PG 36:6

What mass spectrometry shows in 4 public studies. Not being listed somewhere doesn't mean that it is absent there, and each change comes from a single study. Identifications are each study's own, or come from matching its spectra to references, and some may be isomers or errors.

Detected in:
eggs (Aedes albopictus) [1 study]
leaf (Arabidopsis thaliana) [1 study]
root (Arabidopsis thaliana) [1 study]
BT-549 cells (Homo sapiens) [1 study]
liver (Mus musculus) [1 study]

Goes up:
eleostearic acid (25 µM, 8 h) vs vehicle, both with non-targeting siRNA, in human BT-549 breast cancer cells: 12x (n=3)
eleostearic acid (25 µM, 8 h) vs vehicle, both with ACSL1 siRNA, in human BT-549 breast cancer cells: 8.7x (n=3)